Title: L1cam – Neural cell adhesion molecule L1, Mus musculus

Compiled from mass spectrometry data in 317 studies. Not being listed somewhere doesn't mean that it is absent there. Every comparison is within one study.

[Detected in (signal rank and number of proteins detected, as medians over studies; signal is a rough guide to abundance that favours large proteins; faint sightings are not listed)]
• cortico-hippocampal neurons  #230 of 3800 (1 study)
• prefrontal cortex  #320 of 5600 (4 studies, 280 to 720)
• medial prefrontal cortex  #230 of 2400 (1 study)
• cultured hippocampal neurons  #310 of 4400 (1 study)
• mixed forebrain culture  #320 of 3300 (1 study)
• hippocampal neurons  #570 of 7300 (2 studies, 330 to 820)
• thalamus  #510 of 5200 (2 studies, 410 to 610)
• striatum  #500 of 4700 (11 studies, middle half 470 to 780)
• cortical neurons  #540 of 4900 (9 studies, middle half 310 to 720)
• embryonic cerebral cortex  #670 of 6200 (2 studies, 490 to 850)
• cortex  #500 of 3400 (4 studies, 440 to 1200)
• cerebral cortex  #600 of 4500 (15 studies, middle half 440 to 910)
• brain  #590 of 4400 (45 studies, middle half 390 to 830)
• hypothalamus  #670 of 5000 (8 studies, middle half 510 to 780)
• podocytes  #820 of 7400 (1 study)
• hippocampus  #690 of 4200 (43 studies, middle half 590 to 810)
• corpus callosum  #790 of 5100 (2 studies, 750 to 830)
• cerebrospinal fluid  #360 of 1100 (7 studies, 310 to 530)
• intestinal smooth muscle  #360 of 960 (1 study)
• NSC-34 cells  #940 of 6300 (1 study)
• frontal cortex  #880 of 5400 (2 studies, 770 to 990)
• hippocampal slice culture  #520 of 1800 (1 study)
• olfactory bulb  #760 of 3600 (3 studies, 430 to 960)
• primary neurons  #910 of 5000 (2 studies, 570 to 1200)
• ventral tegmental area  #730 of 3200 (1 study)
• nucleus accumbens  #530 of 1700 (4 studies, 480 to 640)
• B16-F10 cells  #1200 of 7400 (1 study)
• medial forebrain bundle  #520 of 1500 (1 study)
• cerebellum  #830 of 3600 (11 studies, middle half 630 to 980)
• intestinal crypts  #840 of 3800 (2 studies, 540 to 1200)
• brainstem  #1000 of 5000 (2 studies, 630 to 1500)
• ventral mesencephalon  #600 of 1500 (1 study)
• colon epithelium (Mus musculus with Citrobacter rodentium)  #1300 of 6300 (1 study)
• blood plasma  #470 of 850 (7 studies, 270 to 1300)
• motor cortex  #740 of 2100 (1 study)
• caudate putamen  #630 of 1500 (1 study)
• large intestine  #1400 of 7300 (1 study)
• NCU10K cells  #1000 of 3600 (1 study)
• Neuro-2a cells  #1400 of 6900 (3 studies, 1300 to 3100)
• dorsal root ganglion  #1600 of 7900 (3 studies, 380 to 1600)
• blood serum  #510 of 840 (3 studies, 300 to 560)
• ML-1 cells  #1500 of 7000 (1 study)
• circle of Willis  #1200 of 4000 (1 study)
• embryo head  #1700 of 7400 (1 study)
• dentate gyrus  #1200 of 3800 (2 studies)
• cortical neurons (Mus musculus with West Nile virus)  #1300 of 4800 (1 study)
• sciatic nerve  #1600 of 6400 (5 studies, 500 to 1800)
• intestine  #1700 of 7600 (3 studies, 840 to 1900)
• spinal cord  #1200 of 3300 (5 studies, 620 to 1900)
• colon epithelial cells  #1400 of 4700 (5 studies, 840 to 3100)
• mIMCD-3 cells  #1500 of 5100 (2 studies, 1400 to 1600)
• bone marrow neutrophils  #1300 of 3400 (1 study)
• jejunum  #2000 of 7600 (2 studies, 1100 to 2800)
• cecum  #1500 of 4200 (1 study)
• ileum  #2000 of 6100 (1 study)
• cortical cultures  #1700 of 4200 (1 study)
• proximal colon  #2100 of 5900 (1 study)
• small intestine  #2100 of 6000 (2 studies, 1800 to 2400)
• distal colon  #2100 of 6000 (1 study)
• colon  #1600 of 3400 (11 studies, middle half 1500 to 1800)
• intestinal epithelial cells  #2400 of 7300 (1 study)
• blood basophils  #1700 of 3700 (1 study)
• cortical cultures (Mus musculus with Human alphaherpesvirus 1)  #1800 of 4100 (1 study)
• forebrain  #2000 of 4700 (2 studies, 510 to 3500)
• urine  #1300 of 2000 (1 study)
• retina  #2100 of 4800 (7 studies, 730 to 3300)
• neural retina  #2400 of 6200 (2 studies, 2100 to 2800)
• mast cells  #2500 of 6600 (1 study)
• midbrain  #2300 of 5100 (1 study)
• kidney medullary cells  #2200 of 4200 (1 study)
• intestinal organoids  #1700 of 2700 (1 study)
• stomach  #3000 of 7700 (3 studies, 2600 to 3400)
• hippocampal CA pyramidal cell layer  #2100 of 3800 (1 study)
• glomerulus  #2700 of 6200 (2 studies, 1700 to 3800)
• colon (Mus musculus with Citrobacter rodentium)  #2500 of 4700 (1 study)
• kidney  #2800 of 5800 (17 studies, middle half 2100 to 3200)
• skin  #2800 of 5400 (2 studies, 1700 to 4000)
• E0771 cells  #3000 of 6000 (1 study)
• paw skin  #3200 of 6900 (2 studies, 3000 to 3500)
• submandibular gland  #2400 of 3600 (1 study)
• small intestine epithelium  #2800 of 4900 (1 study)
• hippocampal graft (Homo sapiens with Mus musculus)  #3600 of 7600 (1 study)
• brown adipose tissue  #3200 of 6000 (4 studies, 2700 to 5300)
• skeletal muscle  #3600 of 7500 (2 studies, 3100 to 4100)
• heart  #2900 of 4800 (4 studies, 1800 to 3500)
• cancer-associated fibroblasts  #3100 of 5500 (1 study)
• spleen  #3900 of 8300 (2 studies, 3900 to 4000)
• subcutaneous white adipose tissue  #3800 of 7100 (2 studies, 3700 to 3900)
• neuroblastoma tumor  #4100 of 8200 (2 studies, 3500 to 4800)
• bone marrow-derived macrophages  #3600 of 6100 (1 study)
• pelvis  #3800 of 6100 (1 study)
• embryonic stem cells  #4800 of 7200 (1 study)
• thoracic aorta  #5000 of 7900 (1 study)
• subcutaneous adipose tissue  #5600 of 8700 (1 study)

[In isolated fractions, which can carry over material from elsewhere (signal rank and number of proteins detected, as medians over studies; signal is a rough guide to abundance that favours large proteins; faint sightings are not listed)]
• primary neurons, secretome  #19 of 97 (1 study)
• brain, synaptic vesicles  #140 of 3100 (1 study)
• cortical neurons, axons  #110 of 1100 (1 study)
• hippocampus, synaptic membranes  #180 of 2900 (1 study)
• cerebral cortex, synaptoneurosomes  #260 of 5500 (2 studies, 220 to 300)
• prefrontal cortex, synaptic membranes  #200 of 3100 (1 study)
• cerebellar neurons, axons  #120 of 1100 (1 study)
• forebrain, integral membranes  #160 of 1900 (1 study)
• cerebral cortex, synaptic membranes  #120 of 1100 (1 study)
• cortical neuron neurites, neurites  #260 of 4500 (1 study)
• hippocampus, autophagic vesicles  #180 of 1800 (1 study)
• brain, membranes  #290 of 3900 (3 studies, 250 to 620)
• hippocampus, FACS-sorted mossy fiber synaptosomes  #260 of 2400 (1 study)
• brain, synaptoneurosomes  #350 of 4300 (1 study)
• cerebellum, synaptic membranes  #340 of 3000 (1 study)
• cerebral cortex, synaptosomes  #500 of 6400 (2 studies, 200 to 810)
• Renca cells, extracellular vesicles  #190 of 840 (1 study)
• striatum, crude synaptosomes  #190 of 830 (1 study)
• striatum, synaptosomes  #600 of 7800 (1 study)
• blood serum, glycoprotein enrichment  #180 of 600 (1 study)
• E0771 LM2 cells, plasma membrane  #430 of 3300 (1 study)
• brain, extracellular vesicles  #310 of 1700 (2 studies, 250 to 370)
• brain, synaptosomes  #330 of 1800 (1 study)
• striatum, synaptic membranes  #470 of 2700 (2 studies, 450 to 490)
• synaptosomes  #450 of 2300 (2 studies, 400 to 490)
• inferior colliculus, synaptosome-enriched P2 fraction  #680 of 4700 (1 study)
• striatum synaptosomes, synaptosomes  #500 of 2500 (1 study)
• brain, mitochondria  #520 of 2700 (2 studies, 490 to 540)
• cortical neuron soma, soma  #770 of 5800 (1 study)
• hippocampus, P2 membrane fraction  #610 of 2900 (1 study)
• hippocampus, synaptosomes  #720 of 3900 (6 studies, 260 to 870)
• cortical cultures, culture medium (Mus musculus with Human alphaherpesvirus 1)  #610 of 2600 (1 study)
• T-cell blasts, T-cell immunological synaptosomes  #730 of 3300 (1 study)
• kidney, extracted fraction  #620 of 2300 (1 study)
• tail tendon, soluble fraction  #650 of 2600 (1 study)
• retina, membranes  #970 of 4200 (1 study)
• frontal cortex, synaptosomes  #840 of 3000 (1 study)
• cerebral cortex, cytosol  #1900 of 8200 (1 study)

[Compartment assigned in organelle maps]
• plasma membrane  cortical neurons, kidney

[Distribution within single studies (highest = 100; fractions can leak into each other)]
• brain 100, kidney 26, liver 15
• brain 100, kidney 21, liver 16
• brain 100, large intestine 42, small intestine 27, kidney 15, down to lung 5
• dorsal spinal cord 100, sciatic nerve 59, dorsal root ganglion 54, paw skin 16
• striatum 100, frontal cortex 97, olfactory bulb 95, tectum 95, down to cerebellum 41
• fractions of 4T1 cells: motile vesicles 100, blebbisomes 25, 2800 g pellet 11, large extracellular vesicles 10, down to small extracellular vesicles 9

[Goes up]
• membrane fraction of bone marrow cells from INR leukemic mice cultured ex vivo | methyl beta-cyclodextrin (24 h) vs vehicle | 1.7x (n=3)
• cytoplasmic fraction of bone marrow cells from INR leukemic mice co-cultured with bone marrow endothelial cells | Compound 27 Elovl1 inhibitor (5 days) vs vehicle | 2.4x (n=3)
• mouse CD8 T cells activated and expanded in culture for 8 days | Dot1l knockout vs wild type | 1.6x (n=4)
• EpCAM+ colonic epithelial cells sorted from distal colon of C57BL/6 mice | wild-type C. rodentium-attached cells (6 dpi) vs uninfected | 1.3x (n=3)
• EpCAM+ colonic epithelial cells sorted from distal colon of C57BL/6 mice | CRM12 C. rodentium-attached cells (6 dpi) vs uninfected | 1.5x (n=3)
• intestinal epithelial cells isolated from the colon of mice | wild-type Citrobacter rodentium infection vs uninfected | 1.5x (n=2)
• cultured mouse keratinocytes co-cultured with dermal fibroblasts | Foxn1 overexpression vs GFP control, both in normoxia | 1.6x
• kidney of adult male C57Bl6 mice | 30% caloric restriction vs ad libitum feeding, both with vehicle | quantified only in restriction + vehicle (n=5)
• kidney of C57BL/6J mice | 4 weeks vs 1 week of age | 1.9x (n=10)
• cultured primary mouse mast cells | IL-4 vs untreated | 1.8x (n=4)
• cultured primary mouse mast cells | IgE and IL-4 vs untreated | 2x (n=4)
• cultured primary mouse mast cells | IgE and IL-33 vs untreated | 1.5x (n=4)
• cultured primary mouse mast cells | IL-4 and IL-33 vs untreated | 1.8x (n=4)
• cultured primary mouse mast cells | IgE, IL-4 and IL-33 vs untreated | 1.7x (n=4)
• neocortex lysate of CD-1 mice | E15.5 vs E14 | 6.4x (n=3)
• serum-free conditioned medium of mouse RAW264.7 macrophage cells | DMXAA (4 h) vs DMSO | 1.7x (n=3)
• right ventricle of mice | Pkp2 conditional knockout vs control | 1.3x (n=5)
• sciatic nerve of C57BL/6J mice | 14-week-old vs 4-week-old females | 1.5x (n=3)
• back skin of mice | old vs young | 1.6x (n=4)
• superior mesenteric artery of 14-week-old mice | smooth muscle-specific LRP1 knockout vs wild type | 2.2x (n=4)

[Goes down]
• blood plasma of C57BL/6 (Black) mice | 12 days after Trypanosoma brucei brucei infection vs before infection, in control Black mice | 5x (n=3)
• brain of mice | aged vs postnatal day 25 | 1.6x (n=3)
• brain of C57BL/6J mice | 4 weeks vs 1 week of age | 1.7x (n=9)
• C2C12 mouse myoblast cell lysates | Igf2 GGCT motif deletion vs wild type | 3.1x
• cerebellum of adult mice | insulin glargine vs vehicle, in Atm knockout | 1.5x (n=3)
• cerebrospinal fluid of mice | 18 months vs 3 months of age, A30P transgenic | 1.6x (n=6)
• EpCAM+ colonic epithelial cells sorted from distal colon of C57BL/6 mice | C. rodentium-attached vs non-attached cells, wild-type infection at 6 dpi | 2.4x (n=3)
• EpCAM+ colonic epithelial cells sorted from distal colon of C57BL/6 mice | C. rodentium-attached vs non-attached cells, CRM12 infection at 6 dpi | 1.7x (n=3)
• cultured mouse cells with wild-type ZNG1 | Beng50 vs untreated, wild-type cells | 1.5x (n=4)
• cultured dorsal root ganglion explants of adult wild-type mice | oxaliplatin (50 uM, 48 h) vs vehicle | 1.6x (n=4)
• cranial motor neurons induced from mouse embryonic stem cells | cyclopiazonic acid (36 h) vs untreated | 2x (n=2)
• heart tissue of mice | heterozygous Chchd10 mutant knock-in vs wild type | 1.4x (n=4)
• hearts of adult C57BL/6J mice | Alpk3 W1538X mutant (control AAV9) vs wild type | 2.1x (n=5)
• cell-surface proteins captured from mouse M1 myeloid leukemia cells | MARCH1 overexpression vs control vector | 2x (n=5)

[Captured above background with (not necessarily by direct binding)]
• primary hippocampal neurons from wild-type neonatal mice cultured to DIV12, biotinylated by antibody-guided proximity labeling | anti-IgLON5 antibody-induced IgLON5 cluster proximity labeling vs control IgG labeling | 24x (n=4)

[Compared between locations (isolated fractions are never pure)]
• extracellular vesicles from mouse 4T1 breast cancer cells | MoVes vs small EVs | 12x higher (n=3)
• extracellular vesicles from mouse 4T1 breast cancer cells | MoVes vs large EVs | 8.3x higher (n=3)
• Mus musculus | brain capillary fraction vs whole brain lysate | 17x lower (n=4)
• Mus musculus synaptic membranes | cerebellum vs hippocampus, males | 1.6x lower (n=4)
• Mus musculus | cerebellum vs frontal cortex | 2.2x lower (n=8)
• Mus musculus | dorsal spinal cord vs dorsal root ganglia | 1.9x higher (n=6)
• Mus musculus | villi vs crypts, both pair-fed | 1.9x lower (n=7)
• Mus musculus | kidney vs brain | 3.9x lower (n=2)
• Mus musculus | kidney vs brain | 4.8x lower (n=2)
• Mus musculus nuclear extract | kidney vs liver, ZT7 | quantified only in Kidney ZT7 (n=3)
• Mus musculus | liver vs brain | 6.6x lower (n=2)
• Mus musculus | liver vs brain | 6.3x lower (n=2)
• Mus musculus T-cell blasts | TIS vs parental cell lysate | 32x higher (n=3)
• Mus musculus T-cell blasts | exosomes vs parental cell lysate | 3.2x higher (n=3)

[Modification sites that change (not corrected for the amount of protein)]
• S1166 phosphorylation (P11627): hippocampus of adult male C57BL/6N mice | pilocarpine-induced status epilepticus vs mock treatment, both 4 h after, diazepam given to both | 1.5x higher (n=4)
• S1181 and/or S1184 phosphorylation (P11627): hippocampus of adult male C57BL/6N mice | pilocarpine-induced status epilepticus vs mock treatment, 4 h, both given diazepam | 3.2x lower (n=4)
• S1194 phosphorylation (P11627): mouse Ba/F3 cells expressing FLT3-ITD with the insertion in the juxtamembrane domain | quizartinib (24 h) vs untreated | 2.8x higher (n=4)
• S1197 phosphorylation (P11627): mouse Ba/F3 cells expressing FLT3-ITD with the insertion in the juxtamembrane domain | quizartinib (24 h) vs untreated | 2.6x higher (n=4)